Title: Drosophila melanogaster Ccm3 Cerebral cavernous malformation 3

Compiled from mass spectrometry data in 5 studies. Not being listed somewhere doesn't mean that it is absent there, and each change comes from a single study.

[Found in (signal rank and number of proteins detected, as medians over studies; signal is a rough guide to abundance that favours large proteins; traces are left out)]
* prepupa	rank 2200 of 6900 (1 study)
* larva	rank 2100 of 5000 (1 study)
* head	rank 3000 of 5800 (2 studies, 2300 to 3700)

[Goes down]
* heterozygous atg2 mutation vs mtDNA mutator alone — whole third instar Drosophila melanogaster larvae — 1.8x (n=4)

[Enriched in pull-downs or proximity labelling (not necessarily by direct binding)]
* formaldehyde crosslinked vs non-crosslinked — oligo-dT polyA+ RNA pull-downs from Drosophila S2 cells — quantified only in FA (n=3)